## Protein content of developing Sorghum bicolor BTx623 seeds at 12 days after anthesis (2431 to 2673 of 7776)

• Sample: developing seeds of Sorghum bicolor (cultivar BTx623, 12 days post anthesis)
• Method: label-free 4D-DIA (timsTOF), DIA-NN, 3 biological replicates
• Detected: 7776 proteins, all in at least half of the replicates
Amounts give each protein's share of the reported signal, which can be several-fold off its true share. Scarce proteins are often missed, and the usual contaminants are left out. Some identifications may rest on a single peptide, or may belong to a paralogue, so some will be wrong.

| rank | gene name | name | abundance (ppm) |
| --- | --- | --- | --- |
| 2431 | SORBI_3010G204500 | Proteasome subunit beta | 62 |
| 2432 | SORBI_3002G371100 | 30S ribosomal protein S3, chloroplastic | 62 |
| 2433 | SORBI_3007G044100 | DNA-directed RNA polymerase subunit | 62 |
| 2434 | SORBI_3009G118900 | MHD1 domain-containing protein | 62 |
| 2435 | SORBI_3001G030000 | DEX1 C-terminal domain-containing protein | 62 |
| 2436 | SORBI_3001G212800 | Prefoldin subunit 5 | 62 |
| 2437 | SORBI_3001G082100 | TIP41-like protein | 62 |
| 2438 | SORBI_3002G189100 | glucan endo-1,3-beta-D-glucosidase | 62 |
| 2439 | SORBI_3003G408600 | GYF domain-containing protein | 62 |
| 2440 | SORBI_3002G054300 | ABC transporter domain-containing protein | 62 |
| 2441 | SORBI_3001G208500 | Uncharacterized protein | 62 |
| 2442 | SORBI_3010G008600 | Cellulose synthase-like protein D2 | 62 |
| 2443 | SORBI_3001G131700 | Tetratricopeptide repeat protein 38 | 62 |
| 2444 | SORBI_3007G051700 | CTLH domain-containing protein | 62 |
| 2445 | SORBI_3005G011300 | Peroxidase | 62 |
| 2446 | SORBI_3003G041300 | FRIGIDA-like protein | 62 |
| 2447 | SORBI_3010G169300 | T-complex protein 1 subunit epsilon | 62 |
| 2448 | SORBI_3002G222300 | Glabrous enhancer-binding protein-like DBD domain-containing protein | 62 |
| 2449 | SORBI_3002G291400 | nicotinate-nucleotide diphosphorylase (carboxylating) | 61 |
| 2450 | SORBI_3010G121500 | Tudor domain-containing protein | 61 |
| 2451 | SORBI_3009G078500 | Esterase | 61 |
| 2452 | SORBI_3001G084400 | Glycosyltransferase | 61 |
| 2453 | SORBI_3006G237900 | UBA domain-containing protein | 61 |
| 2454 | SORBI_3006G047000 | CBS domain-containing protein | 61 |
| 2455 | SORBI_3002G391600 | RNA helicase | 61 |
| 2456 | SORBI_3006G077300 | Exocyst complex component SEC5 | 61 |
| 2457 | GSTL1 |  | 61 |
| 2458 | SORBI_3004G120100 | CBM20 domain-containing protein | 61 |
| 2459 | SORBI_3002G119500 | Uncharacterized protein | 61 |
| 2460 | SORBI_3003G421201 | Phosphotransferase | 61 |
| 2461 | SORBI_3003G297400 | 3-hydroxyisobutyryl-CoA hydrolase | 61 |
| 2462 | SORBI_3010G168200 | Acid phosphatase | 61 |
| 2463 | SORBI_3004G005200 | TMPIT-like protein | 61 |
| 2464 | SORBI_3004G102900 | NHL repeat-containing protein | 61 |
| 2465 | SORBI_3001G175600 | Acyl carrier protein | 61 |
| 2466 | SORBI_3007G045600 | MSP domain-containing protein | 61 |
| 2467 | SORBI_3006G159300 | Remorin C-terminal domain-containing protein | 61 |
| 2468 | SORBI_3006G124100 | Malvidin galactosylase UGT88C3 | 61 |
| 2469 | SORBI_3006G093900 | (S)-ureidoglycine aminohydrolase cupin domain-containing protein | 61 |
| 2470 | SORBI_3004G348700 | Anthocyanin acyltransferase | 61 |
| 2471 | SORBI_3008G082300 | Knottins-like domain-containing protein | 61 |
| 2472 | SORBI_3003G183700 | DNA replication licensing factor MCM4 | 61 |
| 2473 | SORBI_3010G278400 | Coiled-coil domain-containing protein 12 | 61 |
| 2474 | SORBI_3002G009200 | Protein KTI12 homolog | 61 |
| 2475 | SORBI_3002G280200 | SKP1-like protein | 61 |
| 2476 | SORBI_3004G051700 | Ubiquitin thioesterase OTU | 61 |
| 2477 | SORBI_3010G001600 | Homogentisate 1,2-dioxygenase | 61 |
| 2478 | SORBI_3001G081800 | Uncharacterized protein | 61 |
| 2479 | SORBI_3001G393700 | DUF7906 domain-containing protein | 61 |
| 2480 | SORBI_3001G142000 | Deoxyuridine 5'-triphosphate nucleotidohydrolase | 61 |
| 2481 | SORBI_3004G343300 | Uncharacterized protein | 61 |
| 2482 | SORBI_3006G202200 | ENTH domain-containing protein | 61 |
| 2483 | SORBI_3002G275900 | Calcineurin-like phosphoesterase domain-containing protein | 61 |
| 2484 | SORBI_3010G053600 | MPN domain-containing protein | 61 |
| 2485 | SORBI_3010G169600 | EF-hand domain-containing protein | 60 |
| 2486 | SORBI_3001G323000 | UBX domain-containing protein | 60 |
| 2487 | SORBI_3002G426100 | Aldehyde dehydrogenase domain-containing protein | 60 |
| 2488 | SORBI_3003G099300 | DFDF domain-containing protein | 60 |
| 2489 | SORBI_3006G274400 | Late embryogenesis abundant protein LEA-2 subgroup domain-containing protein | 60 |
| 2490 | SORBI_3004G000100 | Uridine kinase | 60 |
| 2491 | SORBI_3009G059600 | NAB domain-containing protein | 60 |
| 2492 | SORBI_3008G152600 | LIM zinc-binding domain-containing protein | 60 |
| 2493 | SORBI_3003G294100 | Dihydroorotase, mitochondrial | 60 |
| 2494 | SORBI_3003G297900 | Casein kinase substrate phosphoprotein PP28 domain-containing protein | 60 |
| 2495 | SORBI_3001G473400 | NADH dehydrogenase [ubiquinone] 1 alpha subcomplex subunit 13 | 60 |
| 2496 | SORBI_3003G016400 | Uncharacterized protein | 60 |
| 2497 | SORBI_3007G075500 | UDP-N-acetylglucosamine pyrophosphorylase | 60 |
| 2498 | SORBI_3003G397800 | RNA helicase | 60 |
| 2499 | SORBI_3001G116600 | Protein kinase domain-containing protein | 60 |
| 2500 | SORBI_3003G150900 | Protein transport protein SEC23 | 60 |
| 2501 | SORBI_3004G106600 | Glycosyltransferase | 60 |
| 2502 | SORBI_3003G279200 | NADH:ubiquinone oxidoreductase-like 20kDa subunit domain-containing protein | 60 |
| 2503 | SORBI_3003G338801 | Expansin | 60 |
| 2504 | SORBI_3010G174800 | Serine/threonine-protein phosphatase | 60 |
| 2505 | SORBI_3007G026200 | J domain-containing protein | 60 |
| 2506 | SORBI_3001G432300 | Imidazole glycerol phosphate synthase hisHF | 60 |
| 2507 | SORBI_3002G333700 | Pterin-binding domain-containing protein | 60 |
| 2508 | SORBI_3002G364900 | Pentacotripeptide-repeat region of PRORP domain-containing protein | 60 |
| 2509 | SORBI_3002G109100 | Bifunctional inhibitor/plant lipid transfer protein/seed storage helical domain-containing protein | 60 |
| 2510 | SORBI_3006G149200 | Small nuclear ribonucleoprotein Sm D2 | 60 |
| 2511 | SORBI_3007G078100 | Mitochondrial pyruvate carrier | 60 |
| 2512 | SORBI_3003G365000 | Phthiocerol/phthiodiolone dimycocerosyl transferase C-terminal domain-containing protein | 59 |
| 2513 | SORBI_3004G189900 | non-specific serine/threonine protein kinase | 59 |
| 2514 | SORBI_3007G150800 | Ferredoxin-like protein | 59 |
| 2515 | SORBI_3010G088700 | Uncharacterized protein | 59 |
| 2516 | SORBI_3004G037200 | Terpene cyclase/mutase family member | 59 |
| 2517 | SORBI_3003G243600 | E2 ubiquitin-conjugating enzyme | 59 |
| 2518 | SORBI_3001G515100 | GPN-loop GTPase | 59 |
| 2519 | SORBI_3004G196300 | Uncharacterized protein | 59 |
| 2520 | SORBI_3003G241300 | NmrA-like domain-containing protein | 59 |
| 2521 | SORBI_3006G239800 | glycerol kinase | 59 |
| 2522 | SORBI_3003G397100 | Lysine ketoglutarate reductase trans-splicing related 1 | 59 |
| 2523 | SORBI_3009G052100 | Tubulin gamma chain | 59 |
| 2524 | SORBI_3006G161500 | Elongation factor G, chloroplastic | 59 |
| 2525 | SORBI_3001G007600 | Arf-GAP domain-containing protein | 59 |
| 2526 | SORBI_3007G116950 | peptidylprolyl isomerase | 59 |
| 2527 | SORBI_3001G335000 | Band 7 domain-containing protein | 59 |
| 2528 | SORBI_3001G289400 | AMMECR1 domain-containing protein | 59 |
| 2529 | SORBI_3003G061500 | Uncharacterized protein | 59 |
| 2530 | SORBI_3006G164400 | EndoU domain-containing protein | 59 |
| 2531 | SORBI_3010G073100 | 2Fe-2S ferredoxin-type domain-containing protein | 59 |
| 2532 | SORBI_3004G224800 | E2 ubiquitin-conjugating enzyme | 59 |
| 2533 | SORBI_3001G012900 | Conserved oligomeric Golgi complex subunit 2 | 59 |
| 2534 | SORBI_3003G139800 | non-specific serine/threonine protein kinase | 59 |
| 2535 | SORBI_3001G282700 | CSC1-like protein | 59 |
| 2536 | SORBI_3002G043000 | Small RNA 2'-O-methyltransferase | 59 |
| 2537 | SORBI_3002G083800 | Charged multivesicular body protein 2a | 59 |
| 2538 | SORBI_3004G020300 | Uncharacterized protein | 59 |
| 2539 | SORBI_3001G324700 | Cystatin domain-containing protein | 59 |
| 2540 | SORBI_3004G350100 | Ubiquitin carboxyl-terminal hydrolase | 59 |
| 2541 | SORBI_3001G408500 | Alpha-taxilin | 59 |
| 2542 | SORBI_3002G119400 | non-specific protein-tyrosine kinase | 59 |
| 2543 | SORBI_3002G113900 | C2 domain-containing protein | 59 |
| 2544 | SORBI_3002G309900 | Cupin type-2 domain-containing protein | 59 |
| 2545 | SORBI_3007G142100 | Uncharacterized protein | 59 |
| 2546 | SORBI_3001G420200 | RRM domain-containing protein | 59 |
| 2547 | SORBI_3010G212200 | GDP-L-fucose synthase | 59 |
| 2548 | SORBI_3001G119900 | DEAD-box ATP-dependent RNA helicase 21 | 59 |
| 2549 | SORBI_3003G266600 | phosphoethanolamine N-methyltransferase | 59 |
| 2550 | SORBI_3004G007500 | hydroperoxide dehydratase | 59 |
| 2551 | SORBI_3005G080800 | Knottin scorpion toxin-like domain-containing protein | 59 |
| 2552 | SORBI_3010G022900 | Uncharacterized protein | 58 |
| 2553 | SORBI_3003G213000 | Bidirectional sugar transporter SWEET | 58 |
| 2554 | SORBI_3006G135000 | La protein 1 | 58 |
| 2555 | SORBI_3001G417700 | Polyadenylate-binding protein | 58 |
| 2556 | SORBI_3003G277000 | Uncharacterized protein | 58 |
| 2557 | SORBI_3009G154500 | Sec23/Sec24 trunk domain-containing protein | 58 |
| 2558 | SORBI_3007G185900 | RBR-type E3 ubiquitin transferase | 58 |
| 2559 | SORBI_3002G038200 | TatD related DNase | 58 |
| 2560 | SORBI_3002G380000 | Multifunctional methyltransferase subunit TRM112-like protein | 58 |
| 2561 | SORBI_3001G004200 | Pseudouridine-5'-phosphate glycosidase | 58 |
| 2562 | SORBI_3003G113300 | Protein TRIGALACTOSYLDIACYLGLYCEROL 4, chloroplastic | 58 |
| 2563 | SORBI_3003G396600 | C2H2-type domain-containing protein | 58 |
| 2564 | SORBI_3004G085000 | Nuclear pore complex protein NUP205 | 58 |
| 2565 | SORBI_3001G088800 | Protein-lysine N-methyltransferase SORBI_3001G088800 | 58 |
| 2566 | SORBI_3009G127500 | Isoamylase 2, chloroplastic | 58 |
| 2567 | SORBI_3004G260100 | Clustered mitochondria protein homolog | 58 |
| 2568 | SORBI_3006G266200 | Dihydroorotate dehydrogenase (quinone), mitochondrial | 58 |
| 2569 | SORBI_3010G032400 | Uncharacterized protein | 58 |
| 2570 | SORBI_3009G232700 | Splicing factor U2af 38 kDa subunit | 58 |
| 2571 | SORBI_3001G289900 | AT-hook motif nuclear-localized protein | 58 |
| 2572 | SORBI_3006G157600 | Thioredoxin domain-containing protein | 58 |
| 2573 | SORBI_3004G134200 | GB1/RHD3-type G domain-containing protein | 58 |
| 2574 | SORBI_3006G257500 | Fe2OG dioxygenase domain-containing protein | 58 |
| 2575 | SORBI_3001G097500 | DUF7798 domain-containing protein | 58 |
| 2576 | SORBI_3001G248300 | acylaminoacyl-peptidase | 58 |
| 2577 | SORBI_3007G192100 | GOLD domain-containing protein | 58 |
| 2578 | SORBI_3001G502900 | Nicotiana lesion-inducing like | 57 |
| 2579 | SORBI_3010G239900 | Fe2OG dioxygenase domain-containing protein | 57 |
| 2580 | SORBI_3008G047800 | Uncharacterized protein | 57 |
| 2581 | SORBI_3005G047100 | Actin-1 | 57 |
| 2582 | SORBI_3002G037800 | FAD dependent oxidoreductase domain-containing protein | 57 |
| 2583 | SORBI_3002G276800 | ER lumen protein retaining receptor | 57 |
| 2584 | SORBI_3003G049600 | Cellulose synthase | 57 |
| 2585 | SORBI_3007G050000 | Tobamovirus multiplication protein 2A | 57 |
| 2586 | SORBI_3008G021200 | V-type proton ATPase subunit C | 57 |
| 2587 | SORBI_3002G116900 | Uncharacterized protein | 57 |
| 2588 | SORBI_3004G266000 | UspA domain-containing protein | 57 |
| 2589 | SORBI_3006G063900 | NAD(P)-binding domain-containing protein | 57 |
| 2590 | SORBI_3008G030000 | Elongation factor P | 57 |
| 2591 | SORBI_3003G028600 | phosphoribosylaminoimidazole carboxylase | 57 |
| 2592 | SORBI_3001G309732 | Uncharacterized protein | 57 |
| 2593 | SORBI_3001G008600 | Uncharacterized protein | 57 |
| 2594 | SORBI_3003G356000 | Delta-1-pyrroline-5-carboxylate synthase | 57 |
| 2595 | SORBI_3003G446100 | PWWP domain-containing protein | 57 |
| 2596 | SORBI_3005G157200 | Prefoldin subunit 2 | 57 |
| 2597 | SORBI_3004G242100 | AD domain-containing protein | 57 |
| 2598 | SORBI_3002G132600 | BIG2 domain-containing protein | 57 |
| 2599 | SORBI_3001G511400 | Protein BZR1 homolog | 57 |
| 2600 | SORBI_3002G136200 | Beta-amylase | 57 |
| 2601 | SORBI_3003G013700 | Uncharacterized protein | 57 |
| 2602 | SORBI_3010G275800 | 1,3-beta-glucan synthase | 57 |
| 2603 | SORBI_3001G120300 | Phytanoyl-CoA dioxygenase | 57 |
| 2604 | SORBI_3002G233600 | isoamylase | 57 |
| 2605 | SORBI_3004G114800 | Protein THYLAKOID RHODANESE-LIKE, chloroplastic | 57 |
| 2606 | SORBI_3003G203500 | Aldehyde dehydrogenase 1 | 57 |
| 2607 | SORBI_3006G198300 | WEB family protein | 57 |
| 2608 | SORBI_3001G437200 | Clp R domain-containing protein | 57 |
| 2609 | SORBI_3004G288700 | Uncharacterized protein | 57 |
| 2610 | SORBI_3003G093800 | Eukaryotic translation initiation factor 3 subunit A | 57 |
| 2611 | SORBI_3004G086200 | peptidylprolyl isomerase | 57 |
| 2612 | Sb0011s005460 | WEB family protein | 57 |
| 2613 | SORBI_3002G114900 | Importin N-terminal domain-containing protein | 56 |
| 2614 | SORBI_3006G108832 | GTD-binding domain-containing protein | 56 |
| 2615 | SORBI_3006G126200 | UBX domain-containing protein | 56 |
| 2616 | SORBI_3003G116600 | t-SNARE coiled-coil homology domain-containing protein | 56 |
| 2617 | SORBI_3004G035800 | Cell wall hydroxyproline-rich glycoprotein | 56 |
| 2618 | SORBI_3002G313600 | SH3 domain-containing protein | 56 |
| 2619 | SORBI_3010G080900 | Mitochondrial phosphate transporter | 56 |
| 2620 | SORBI_3010G038700 | Uncharacterized protein | 56 |
| 2621 | SORBI_3001G227200 | riboflavin kinase | 56 |
| 2622 | SORBI_3004G353400 | Leucine-rich repeat-containing N-terminal plant-type domain-containing protein | 56 |
| 2623 | SORBI_3010G213200 | Uncharacterized protein | 56 |
| 2624 | SORBI_3002G139700 | C-CAP/cofactor C-like domain-containing protein | 56 |
| 2625 | SORBI_3008G078900 | Enoyl reductase (ER) domain-containing protein | 56 |
| 2626 | SORBI_3001G325200 | xanthine dehydrogenase | 56 |
| 2627 | SORBI_3004G270500 | Ubiquinol oxidase | 56 |
| 2628 | SORBI_3007G162300 | Glutaredoxin domain-containing protein | 56 |
| 2629 | SORBI_3002G338100 | Uncharacterized protein | 56 |
| 2630 | SORBI_3008G173400 | Translation initiation factor eIF2B subunit delta | 56 |
| 2631 | SORBI_3004G343600 | S1 motif domain-containing protein | 56 |
| 2632 | SORBI_3003G042200 | Cell wall hydroxyproline-rich glycoprotein | 56 |
| 2633 | SORBI_3009G069800 | Phosphotransferase | 56 |
| 2634 | SORBI_3009G091800 | NAD(P)-binding domain-containing protein | 56 |
| 2635 | SORBI_3002G033900 | Photosystem I reaction center subunit psaK, chloroplastic | 56 |
| 2636 | SORBI_3003G017800 | DJ-1/PfpI domain-containing protein | 56 |
| 2637 | SORBI_3003G234500 | Carbonic anhydrase | 56 |
| 2638 | SORBI_3004G026100 | tRNA (guanine-N(7)-)-methyltransferase | 56 |
| 2639 | SORBI_3003G138200 | Non-haem dioxygenase N-terminal domain-containing protein | 56 |
| 2640 | SORBI_3010G264000 | Uncharacterized protein | 56 |
| 2641 | SORBI_3004G353500 | procollagen-proline 4-dioxygenase | 56 |
| 2642 | SORBI_3002G040700 | Uncharacterized protein | 56 |
| 2643 | SORBI_3006G086700 | RING-type E3 ubiquitin transferase | 56 |
| 2644 | SORBI_3003G394600 | NmrA-like domain-containing protein | 56 |
| 2645 | SORBI_3003G346400 | V-type proton ATPase subunit a | 56 |
| 2646 | SORBI_3009G181800 | Uncharacterized protein | 56 |
| 2647 | SORBI_3006G234700 | FGGY carbohydrate kinase domain-containing protein | 56 |
| 2648 | SORBI_3009G083600 | EF-hand domain-containing protein | 56 |
| 2649 | SORBI_3003G024000 | Peptide N-acetyl-beta-D-glucosaminyl asparaginase amidase A N-terminal domain-containing protein | 56 |
| 2650 | SORBI_3006G237000 | beta-ketoacyl-[acyl-carrier-protein] synthase III | 56 |
| 2651 | SORBI_3002G076800 | Uncharacterized protein | 56 |
| 2652 | SORBI_3001G283500 | VHS domain-containing protein | 56 |
| 2653 | SORBI_3001G251100 | poly(A)-specific ribonuclease | 56 |
| 2654 | SORBI_3006G239000 | Clu domain-containing protein | 56 |
| 2655 | SORBI_3004G251500 | Rhodanese domain-containing protein | 56 |
| 2656 | SORBI_3009G219000 | ENTH domain-containing protein | 56 |
| 2657 | SORBI_3003G359900 | C2 domain-containing protein | 56 |
| 2658 | SORBI_3009G036900 | RNA-binding protein 8A | 56 |
| 2659 | SORBI_3006G207200 | alpha-1,2-Mannosidase | 56 |
| 2660 | SORBI_3003G308200 | Protein CROWDED NUCLEI 4-like | 56 |
| 2661 | SORBI_3007G022700 | COP9 signalosome complex subunit 3 | 56 |
| 2662 | SORBI_3010G104300 | SHSP domain-containing protein | 56 |
| 2663 | SORBI_3009G069000 | non-specific serine/threonine protein kinase | 56 |
| 2664 | SORBI_3002G396200 | Peptide deformylase | 55 |
| 2665 | SORBI_3001G382400 | non-specific serine/threonine protein kinase | 55 |
| 2666 | SORBI_3001G379700 | Uroporphyrinogen decarboxylase | 55 |
| 2667 | SORBI_3010G057900 | AAA+ ATPase domain-containing protein | 55 |
| 2668 | SORBI_3002G159500 | UBC core domain-containing protein | 55 |
| 2669 | SORBI_3002G179100 | protein-histidine N-methyltransferase | 55 |
| 2670 | SORBI_3004G246100 | Nicastrin | 55 |
| 2671 | SORBI_3006G155700 | ABC transporter domain-containing protein | 55 |
| 2672 | SORBI_3005G181000 | Acyl-coenzyme A oxidase | 55 |
| 2673 | Sb05g010020 | ATP-dependent (S)-NAD(P)H-hydrate dehydratase | 55 |